## Trypanosoma brucei Tb927.11.7150 NGG1 interacting factor 3-like

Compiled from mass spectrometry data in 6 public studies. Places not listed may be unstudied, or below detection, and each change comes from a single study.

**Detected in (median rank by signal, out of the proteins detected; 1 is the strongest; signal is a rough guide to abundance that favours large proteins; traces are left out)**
bloodstream form — no. 1000 of 3900 (1 study)
cultured cells — no. 1200 of 3700 (4 studies, 880 to 1400)

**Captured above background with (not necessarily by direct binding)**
anti-GFP pull-downs from cryomilled Trypanosoma brucei cells; TbVPS23 pull-down vs untagged control pull-down: quantified only in TbVPS23 bait (n=2)